Bacteroides thetaiotaomicron mutL (DNA mismatch repair protein MutL)

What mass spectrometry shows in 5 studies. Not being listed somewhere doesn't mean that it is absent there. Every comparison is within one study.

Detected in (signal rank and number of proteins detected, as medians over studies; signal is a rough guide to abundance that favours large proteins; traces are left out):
  cultured cells (Bacteroides thetaiotaomicron with Agathobacter rectalis)  #570 of 2000 (1 study)
  cultured cells  #690 of 1900 (4 studies, 490 to 900)

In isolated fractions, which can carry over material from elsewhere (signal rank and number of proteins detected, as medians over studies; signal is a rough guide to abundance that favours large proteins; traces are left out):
  cultured cells, membranes  #610 of 3200 (1 study)